# BP3605, Phytanoyl-CoA dioxygenase in Bordetella pertussis

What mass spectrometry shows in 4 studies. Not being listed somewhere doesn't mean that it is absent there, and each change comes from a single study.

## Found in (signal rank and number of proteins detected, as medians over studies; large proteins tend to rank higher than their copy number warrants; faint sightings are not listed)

  cultured cells [rank 590 of 1500 (3 studies, 420 to 1200)]

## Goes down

  Bordetella pertussis Tohama I cultured in Steiner-Scholte medium | hfq deletion vs wild type, both in iron-depleted medium | quantified only in WT iron-depleted (n=4)
  Bordetella pertussis Tohama I cultured in Steiner-Scholte medium | iron-depleted vs iron-replete medium, hfq mutant | quantified only in hfq mutant iron-replete (n=4)